cwp2, Cell wall binding protein cwp2, Clostridioides difficile

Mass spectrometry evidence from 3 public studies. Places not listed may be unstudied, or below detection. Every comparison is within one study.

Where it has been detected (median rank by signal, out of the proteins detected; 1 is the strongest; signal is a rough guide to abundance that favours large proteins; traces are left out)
  cultured cells: #240 of 1600 (3 studies, 33 to 300)
  cultured cells (Clostridioides difficile with Agathobacter rectalis): #360 of 1700 (1 study)

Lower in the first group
  co-culture with Agathobacter rectalis vs mono-culture, in Clostridioides difficile 630 grown anaerobically in mGAM medium: 9.8x (n=4)